== YLP motif-containing protein 1 (Ylpm1), Mus musculus ==

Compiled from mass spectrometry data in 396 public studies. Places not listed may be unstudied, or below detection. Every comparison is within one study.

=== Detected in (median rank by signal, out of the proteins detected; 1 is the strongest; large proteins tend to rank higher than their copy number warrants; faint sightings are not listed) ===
- induced regulatory T cells — no. 440 of 3800 (1 study)
- ML-1 cells — no. 660 of 7000 (1 study)
- B16-F10 cells — no. 730 of 7400 (1 study)
- posterior presomitic mesoderm — no. 940 of 7400 (1 study)
- spermatocytes — no. 970 of 7000 (1 study)
- MH22a cells — no. 930 of 6300 (1 study)
- cortical neurons (Mus musculus with West Nile virus) — no. 820 of 4800 (1 study)
- forebrain excitatory neurons — no. 810 of 4700 (1 study)
- KP-1 cells — no. 720 of 3600 (1 study)
- B16 cells — no. 900 of 5600 (1 study)
- anterior presomitic mesoderm — no. 1000 of 7500 (1 study)
- spermatogonia — no. 930 of 5900 (2 studies, 800 to 1100)
- thalamus — no. 1200 of 8800 (1 study)
- somites — no. 1100 of 7500 (1 study)
- dentate gyrus granule cell layer — no. 800 of 3700 (1 study)
- embryo head — no. 1200 of 7400 (1 study)
- round spermatids — no. 1100 of 6100 (2 studies, 830 to 1500)
- B cells — no. 1200 of 6000 (3 studies, 360 to 2500)
- cerebral microvessels — no. 720 of 2300 (1 study)
- colon epithelium (Mus musculus with Citrobacter rodentium) — no. 1200 of 6300 (1 study)
- inhibitory forebrain neurons — no. 950 of 3800 (1 study)
- cortical neurons — no. 1200 of 5800 (6 studies, 150 to 3500)
- pancreatic cancer cells — no. 1300 of 7100 (1 study)
- neocortex — no. 1200 of 5100 (1 study)
- Th2 cells — no. 1400 of 7200 (2 studies)
- lymph node T cells — no. 1400 of 7000 (1 study)
- activated CD4+ T cells — no. 1200 of 4600 (2 studies, 950 to 1400)
- primary neurons — no. 1700 of 9200 (1 study)
- kidney medullary cells — no. 1200 of 4200 (1 study)
- KPK cells — no. 1100 of 3700 (1 study)
- cortical cultures — no. 610 of 1100 (1 study)
- Th17 cells — no. 1300 of 4600 (2 studies, 440 to 2100)
- retinal progenitor cells — no. 1300 of 4700 (1 study)
- fibroblasts — no. 1500 of 6400 (2 studies)
- lineage-negative bone marrow cells — no. 1200 of 4000 (1 study)
- naive CD8+ T cells — no. 1300 of 4700 (2 studies, 1200 to 1400)
- mIMCD-3 cells — no. 1400 of 5100 (2 studies, 1300 to 1400)
- forebrain — no. 1700 of 7600 (1 study)
- blood progenitor cells — no. 1800 of 8300 (1 study)
- E0771 cells — no. 1600 of 6000 (1 study)
- spinal cord stem cell cultures — no. 1500 of 4900 (1 study)
- peritoneal mast cells — no. 1500 of 4700 (1 study)
- neural stem cells — no. 1800 of 6500 (2 studies, 1700 to 1900)
- AML cells — no. 1700 of 5600 (1 study)
- bone marrow inflammatory monocytes — no. 1800 of 6700 (1 study)
- MutuDC cells — no. 1800 of 6400 (1 study)
- muscle stem cells — no. 1700 of 5900 (2 studies, 1600 to 1900)
- spinal cord neural stem cells — no. 1700 of 5400 (1 study)
- lung fibroblasts — no. 2000 of 7100 (1 study)
- NSC-34 cells — no. 1900 of 6300 (1 study)
- naive CD4+ T cells — no. 1500 of 4200 (2 studies, 1300 to 1700)
- glomeruli — no. 2300 of 9700 (1 study)
- head — no. 1800 of 5800 (1 study)
- testis — no. 2000 of 7200 (5 studies, 1200 to 3300)
- CD4+ T cells — no. 1900 of 6600 (8 studies, middle half 800 to 2700)
- podocytes — no. 2100 of 7400 (1 study)
- activated splenocytes — no. 1700 of 5000 (1 study)
- pancreatic epithelial cells — no. 1800 of 5400 (1 study)
- hippocampal CA pyramidal cell layer — no. 1500 of 3800 (1 study)
- embryonic cerebral cortex — no. 2000 of 6200 (2 studies, 1700 to 2300)
- preCFU-E bone marrow progenitors — no. 1700 of 4400 (1 study)
- pancreas — no. 2300 of 7900 (1 study)
- NIH-3T3 cells — no. 1900 of 5700 (5 studies, 1400 to 2800)
- neuroblastoma tumor — no. 2300 of 8200 (2 studies, 2300 to 2400)
- spleen B cells — no. 2000 of 5900 (2 studies, 1900 to 2000)
- skin fibroblasts — no. 1900 of 5400 (1 study)
- embryo — no. 2000 of 5700 (1 study)
- CGR8 cells — no. 2000 of 6000 (1 study)
- C2C12 cells — no. 2300 of 7200 (1 study)
- preMegE bone marrow progenitors — no. 1700 of 4200 (1 study)
- olfactory bulb — no. 1900 of 5200 (2 studies, 1800 to 2100)
- ovary — no. 2200 of 6900 (2 studies, 2200 to 2300)
- hepatocytes — no. 2200 of 6600 (3 studies, 2000 to 2800)
- iKras PDAC cells — no. 1900 of 5100 (1 study)
- Neuro-2a cells — no. 2300 of 6900 (3 studies, 1200 to 2700)
- T cells — no. 2100 of 6100 (3 studies, 860 to 3200)
- retina — no. 2100 of 5800 (7 studies, 1300 to 3600)
- cancer-associated fibroblasts — no. 2100 of 5500 (1 study)
- hepatoma cells — no. 2600 of 8600 (1 study)
- CD8+ T cells — no. 2300 of 6700 (12 studies, middle half 2000 to 2600)
- cardiac outflow tract — no. 2200 of 6200 (1 study)
- Ba/F3 cells — no. 2100 of 5300 (2 studies, 2000 to 2200)
- midbrain — no. 2000 of 5100 (1 study)
- cerebral cortex — no. 2400 of 6700 (8 studies, middle half 1900 to 2800)
- LM3 cells — no. 2200 of 5800 (1 study)
- J774A.1 cells — no. 2300 of 5900 (1 study)
- mast cells — no. 2400 of 6600 (1 study)
- activated B cells — no. 2600 of 7800 (2 studies, 2300 to 2900)
- prefrontal cortex — no. 2200 of 5600 (4 studies, 1500 to 2800)
- cerebellum — no. 2300 of 6000 (7 studies, 1800 to 2700)
- embryonic stem cells — no. 2100 of 5100 (22 studies, middle half 1900 to 2900)
- peritoneal exudate cells — no. 2100 of 4700 (1 study)
- colon epithelial cells — no. 2300 of 5800 (4 studies, 2100 to 2500)
- thymus — no. 2700 of 7900 (2 studies, 2400 to 2900)
- microglia — no. 2400 of 6300 (7 studies, 1500 to 4500)
- fetal liver HSPCs — no. 1800 of 3800 (1 study)
- astrocytes — no. 2400 of 6200 (1 study)
- neural retina — no. 2400 of 6200 (2 studies, 1900 to 3000)
- cortical astrocytes — no. 2500 of 6500 (1 study)
- lung neutrophils — no. 2000 of 4000 (2 studies, 1500 to 2400)
- lung adenocarcinoma cells — no. 2300 of 5500 (1 study)
- frontal cortex — no. 2300 of 5400 (2 studies, 2200 to 2300)
- MIN6 cells — no. 2400 of 5600 (2 studies, 2100 to 2700)
- Pfa1 cells — no. 2000 of 4100 (1 study)
- BV-2 cells — no. 2500 of 6200 (3 studies, 2200 to 4400)
- leukemia stem cells — no. 2500 of 6100 (2 studies, 1900 to 3000)
- bone marrow pro/pre-B cells — no. 2100 of 4200 (1 study)
- primary myoblasts — no. 2300 of 5000 (2 studies, 1200 to 3400)
- liver sinusoidal endothelial cells — no. 2600 of 6500 (1 study)
- neural progenitor cells — no. 2200 of 4600 (2 studies, 1600 to 2800)
- embryonic fibroblasts — no. 2600 of 6400 (17 studies, middle half 2200 to 2900)
- striatum — no. 2500 of 5800 (6 studies, 69 to 2700)
- mini-oocytes — no. 2500 of 6000 (1 study)
- pluripotent stem cells — no. 2700 of 7000 (1 study)
- BMA3.1A7 cells — no. 2400 of 5500 (1 study)
- gastruloids — no. 2300 of 5000 (1 study)
- brain — no. 2600 of 6300 (22 studies, middle half 2000 to 3500)
- cytotoxic T cells — no. 2700 of 6600 (5 studies, 2400 to 3000)
- LLC cells — no. 2500 of 5500 (1 study)
- marginal zone B cells — no. 2400 of 4900 (1 study)
- splenic marginal zone B cells — no. 2400 of 4900 (1 study)
- small cell lung cancer cells — no. 2600 of 5700 (1 study)
- dorsal root ganglion — no. 3200 of 8800 (2 studies, 3100 to 3400)
- glomerulus — no. 2700 of 6300 (3 studies, 2400 to 3200)
- colon (Mus musculus with Citrobacter rodentium) — no. 2400 of 4700 (1 study)
- hippocampus — no. 2600 of 5500 (19 studies, middle half 2100 to 3400)
- bEnd.3 cells — no. 2600 of 5300 (2 studies, 1800 to 3300)
- tenocytes — no. 2800 of 6200 (1 study)
- cortical GFP-negative cells — no. 2200 of 3900 (2 studies, 2200 to 2300)
- intestinal epithelial cells — no. 3100 of 7300 (1 study)
- pre-B cells — no. 2000 of 3100 (1 study)
- pancreatic islets — no. 3100 of 7200 (4 studies, 1700 to 3700)
- immortalized bone marrow-derived macrophages — no. 2600 of 5100 (3 studies, 2400 to 2600)
- natural killer cells — no. 2500 of 4600 (1 study)
- lung tumor — no. 2600 of 5000 (2 studies, 1500 to 3700)
- spleen T cells — no. 2100 of 3300 (1 study)
- NCU10K cells — no. 2200 of 3600 (1 study)
- RAW264.7 cells — no. 2600 of 4900 (3 studies, 1000 to 2800)
- femur — no. 3000 of 6200 (1 study)
- bone marrow — no. 3300 of 7600 (2 studies, 3200 to 3400)
- N9 microglia — no. 3000 of 6300 (1 study)
- intestinal organoids — no. 2800 of 5300 (2 studies, 2700 to 2800)
- liver — no. 2900 of 6000 (33 studies, middle half 2400 to 3900)
- brown adipose tissue — no. 3100 of 6600 (2 studies, 1200 to 5100)
- GT1-7 cells — no. 2500 of 4200 (1 study)
- kidney glomerulus — no. 3700 of 8800 (1 study)
- spleen — no. 3500 of 7800 (8 studies, middle half 3300 to 4100)
- IMG microglial cells — no. 3500 of 7700 (2 studies, 3200 to 3800)
- blood basophils — no. 2400 of 3700 (1 study)
- pancreatic cancer organoids — no. 2900 of 5100 (1 study)
- Hoxb8 progenitor cells — no. 2800 of 4800 (1 study)
- epididymal white adipose tissue — no. 3200 of 6200 (3 studies, 3100 to 4800)
- bone marrow neutrophils — no. 2700 of 4200 (1 study)
- liver endothelial cells — no. 2600 of 4100 (1 study)
- large intestine — no. 3500 of 7300 (1 study)
- kidney — no. 3200 of 6000 (9 studies, middle half 2800 to 3500)
- pelvis — no. 3200 of 6100 (1 study)
- hippocampal neurons — no. 3500 of 7300 (2 studies, 3300 to 3800)
- hypothalamus — no. 3400 of 6700 (4 studies, 3000 to 3900)
- diaphragm — no. 3300 of 6100 (1 study)
- bone marrow-derived macrophages — no. 3400 of 6300 (6 studies, 1600 to 4200)
- small intestine — no. 3100 of 5200 (1 study)
- heart left ventricle — no. 3100 of 5100 (1 study)
- heart — no. 3400 of 6200 (4 studies, 1200 to 4000)
- intestine — no. 3800 of 7800 (2 studies, 2600 to 5000)
- gonadal white adipocytes — no. 3800 of 7600 (1 study)
- calvarial osteoblasts — no. 3000 of 4800 (1 study)
- forearm bone — no. 3500 of 6400 (1 study)
- AML12 cells — no. 3400 of 5800 (2 studies, 2300 to 4400)
- MEF cells — no. 3200 of 5100 (1 study)
- visceral adipose tissue — no. 3600 of 6300 (2 studies, 1900 to 5300)
- lung — no. 3700 of 6600 (8 studies, middle half 2800 to 4600)
- γδT17 cells — no. 3600 of 6100 (1 study)
- Paneth cells (Mus musculus with Salmonella enterica) — no. 3100 of 4600 (1 study)
- Paneth cells — no. 3200 of 4600 (1 study)
- subcutaneous white adipose tissue — no. 4000 of 7100 (2 studies, 3900 to 4100)
- hematopoietic progenitor cells — no. 3900 of 6600 (1 study)
- gonadal adipose tissue — no. 3900 of 6400 (1 study)
- adipose tissue — no. 3900 of 6500 (1 study)
- brain endothelial cells — no. 3900 of 6400 (2 studies, 3300 to 4600)
- left atrium — no. 3700 of 5500 (1 study)
- stomach — no. 4500 of 7700 (3 studies, 4000 to 4800)
- peritoneal macrophages — no. 4300 of 6800 (1 study)
- kidney tubules — no. 4300 of 6600 (1 study)
- proximal colon — no. 4100 of 5900 (1 study)
- thoracic aorta — no. 4800 of 7900 (1 study)
- spinal cord macrophages — no. 5100 of 8400 (1 study)
- subcutaneous adipose tissue — no. 5300 of 8700 (1 study)
- colon — no. 5400 of 8700 (2 studies, 4900 to 5800)
- cultured microglia — no. 4800 of 7000 (1 study)
- spinal cord — no. 4800 of 6900 (1 study)
- Hepa 1-6 cells — no. 5100 of 7800 (1 study)

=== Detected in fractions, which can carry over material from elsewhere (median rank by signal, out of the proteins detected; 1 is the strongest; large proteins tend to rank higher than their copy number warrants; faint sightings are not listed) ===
- striatum, synaptosomes — no. 160 of 7800 (1 study)
- brain, pericentric heterochromatin — no. 100 of 2800 (1 study)
- forebrain excitatory neurons, nucleus — no. 110 of 2100 (1 study)
- brain, nucleus — no. 150 of 3100 (1 study)
- iKras PDAC cells, RNA-bound proteins (OOPS interface) — no. 260 of 2200 (1 study)
- liver, nucleus — no. 360 of 2800 (1 study)
- early differentiated embryonic stem cells, chromatin — no. 440 of 4200 (1 study)
- C2C12 cells, nucleus — no. 580 of 5800 (1 study)
- embryonic stem cells, chromatin — no. 470 of 3400 (6 studies, 310 to 1100)
- epiblast stem cells, chromatin — no. 510 of 4000 (1 study)
- liver, pericentric heterochromatin — no. 400 of 2100 (1 study)
- pachytene/diplotene/diakinesis spermatocytes, chromatin — no. 430 of 2000 (1 study)
- embryonic stem cells, nuclear extract — no. 570 of 3200 (2 studies, 510 to 630)
- pluripotent stem cells, chromatin — no. 860 of 5600 (1 study)
- cerebral cortex, synaptoneurosomes — no. 1200 of 8600 (1 study)
- embryonic stem cells, nucleus — no. 930 of 4200 (3 studies, 400 to 960)

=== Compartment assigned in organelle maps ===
- nucleus, non-chromatin — E14TG2a cells
- nucleus, including nuclear pore complex — cortical neurons

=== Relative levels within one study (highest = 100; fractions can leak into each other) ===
- brain pericentric heterochromatin 100, brain nucleus 55, liver nucleus 27, liver pericentric heterochromatin 22
- microglia 100, BV-2 cells 17, cultured microglia 10
- dorsal root ganglion 100, dorsal spinal cord 46, paw skin 39, sciatic nerve 18
- fractions of neural stem cells: nucleus 100, whole 31, cytosol 11

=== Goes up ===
- CYLD-deficient vs wild-type, day 4 of reprogramming — mouse embryonic fibroblasts and early iPSC colonies during reprogramming with Yamanaka factors — 1.5× (n=3)
- 96 h vs 0 h — mouse embryonic stem cell-derived gastruloids — 1.5× (n=3)
- Pam3CSK4 (100 ng/mL, 6 h) vs untreated — immortalized bone-marrow-derived macrophages from mice — 2.8× (n=3)
- extracellular Kdo2-lipid A (1 ng/mL, 24 h) vs untreated — immortalized bone-marrow-derived macrophages from mice — 2.6× (n=3)
- transfected Kdo2-lipid A (1 ng/mL, 24 h) vs untreated — immortalized bone-marrow-derived macrophages from mice — 2.2× (n=3)
- Pam3CSK4 priming then transfected Kdo2-lipid A vs untreated — immortalized bone-marrow-derived macrophages from mice — 2.9× (n=3)
- Pam3CSK4 priming then transfected lipid IVa vs untreated — immortalized bone-marrow-derived macrophages from mice — 3× (n=3)
- wild-type Citrobacter rodentium infection vs uninfected — intestinal epithelial cells isolated from the colon of mice — 1.4× (n=2)
- osmotic stress (sucrose 450 mosm/L, 24 h) vs control medium, both mock transfected — mouse embryonic fibroblast (MEF) cells — 1.6× (n=5)
- spared nerve injury vs sham surgery, 14 days after — sciatic nerve of 4-week-old male mice — 1.5× (n=6)

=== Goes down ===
- hypoxia (10% O2) 48 h vs normoxia — mouse HL-1 cardiomyocyte cells — 1.5× (n=3)
- day 4 neutrophils vs day 0 progenitors, control cells — neutrophils differentiated from mouse Hoxb8 cells for 4 days vs mouse Hoxb8 cell-derived progenitors, before differentiation — 2× (n=3)
- differentiated enterocyte-like state (Wnt inhibition with IWP-2) vs crypt-like state (Wnt stimulation with CHIR99021) — mini-gut organoids grown from mouse Lgr5+ intestinal stem cells in Matrigel — 2.2× (n=3)
- differentiated (Wnt inhibition, IWP-2) vs crypt-like (Wnt stimulation, CHIR99021) — mini-gut organoids grown in Matrigel from mouse Lgr5+ intestinal stem cells — 2.2× (n=3)
- 4 weeks vs 1 week of age — kidney of C57BL/6J mice — 2× (n=10)
- postnatal day 15 vs day 10 — oocytes isolated from mouse ovaries — 2.2× (n=6)

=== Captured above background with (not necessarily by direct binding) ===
- UV cross-linked vs non-cross-linked, wild type — RNA-bound peptides from brain cells of 12-week-old wild-type and R6/2 Huntington's disease model mice — 6.1× (n=5)
- anti-MYT1L pull-down vs IgG control, in heterozygous Myt1l mutant mice — immunoprecipitates from brain hemispheres of newborn (P0) mice — quantified only in HET MYT1L IP (n=3)
- IRSp53-GFP pull-down vs GFP alone, both untreated — anti-GFP pull-downs from mouse CAD cells — quantified only in IRSp53 untreated (n=5)
- microcystin-LR beads vs empty beads, double knockout cells — microcystin-LR bead pull-downs from mouse embryonic fibroblasts — 5.4× (n=3)
- EdU pulse-chase (2 h) vs DMSO control with 2 h chase — streptavidin pull-downs of EdU-labelled DNA-bound proteins from murine polyomavirus-infected C57 mouse embryonic fibroblasts — 5.2× (n=5)
- Flag-SUZ12-L pull-down vs untagged Suz12 knockout — anti-FLAG pull-downs from nuclear extracts of mouse embryonic stem cells — 19× (n=3)
- TRF2 ChIP vs IgG ChIP — ChIP pull-downs of crosslinked chromatin from mouse liver — 2× (n=4)
- BMAL1 pull-down vs IgG control, ZT4 — chromatin immunoprecipitates from formaldehyde-crosslinked lung of C57BL/6N mice — 2.7× (n=3)
- CLOCK pull-down vs IgG control, ZT4 — chromatin immunoprecipitates from formaldehyde-crosslinked lung of C57BL/6N mice — 3.3× (n=3)
- BMAL1 pull-down vs IgG control, ZT7 — chromatin immunoprecipitates from formaldehyde-crosslinked lung of C57BL/6N mice — 2.5× (n=3)
- CLOCK pull-down vs IgG control, ZT7 — chromatin immunoprecipitates from formaldehyde-crosslinked lung of C57BL/6N mice — 3.5× (n=3)
- wild-type SFPQ pull-down vs empty vector — co-immunoprecipitations from mouse N2A cells expressing HA-tagged human SFPQ variants or empty vector — 7× (n=4)
- altSFPQ pull-down vs empty vector — co-immunoprecipitations from mouse N2A cells expressing HA-tagged human SFPQ variants or empty vector — 6.2× (n=4)
- NLS-truncated SFPQ pull-down vs empty vector — co-immunoprecipitations from mouse N2A cells expressing HA-tagged human SFPQ variants or empty vector — 5.3× (n=4)
- wild-type SFPQ pull-down vs empty vector, both under oxidative stress — co-immunoprecipitations from mouse N2A cells expressing HA-tagged human SFPQ variants or empty vector — 3.1× (n=4); this study has 2 more such comparisons
- PP1γ antibody pull-down vs IgG control — anti-PP1γ immunoprecipitation from testis of adult C57BL/6 mice — quantified only in PP1γ IP (n=3)

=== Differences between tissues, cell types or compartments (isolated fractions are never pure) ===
- GFP-positive interneurons vs GFP-negative cells, both sham — Mus musculus — 1.7× higher (n=6)
- dentate gyrus granule cells vs CA pyramidal cells — Mus musculus — 2.7× higher (n=2)
- dorsal spinal cord vs dorsal root ganglia — Mus musculus — 2.1× lower (n=6)
- nuclear extract vs cytosolic fraction — fractions of E14 mouse embryonic stem cells — quantified only in Nuclear extract (n=2)
- RFP-positive vs reporter-negative cells — FACS-sorted cells from mouse embryonic stem cell-derived gastruloids — 1.7× lower (n=3)
- villi vs crypts, both pair-fed — Mus musculus — 3.5× higher (n=7)
- liver vs brain — Mus musculus — 1.6× lower (n=2)
- lung vs liver, ZT7 — Mus musculus nuclear extract — 2.8× lower (n=3)
- nucleus vs whole cell input — mouse neural stem cells — 3.2× higher (n=4)
- nucleus vs cytosol — mouse neural stem cells — 9.2× higher (n=4)

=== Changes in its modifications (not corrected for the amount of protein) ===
- S809 phosphorylation (Q9R0I7): high KCl (56 mM, 5 min) vs low KCl (5.6 mM, 5 min) — cultured hippocampal neurons from mouse embryos (DIV21) — 2× higher (n=4)
- S809 phosphorylation (Q9R0I7): pilocarpine-induced status epilepticus vs mock treatment, both 4 h after, diazepam given to both — hippocampus of adult male C57BL/6N mice — 1.8× lower (n=4)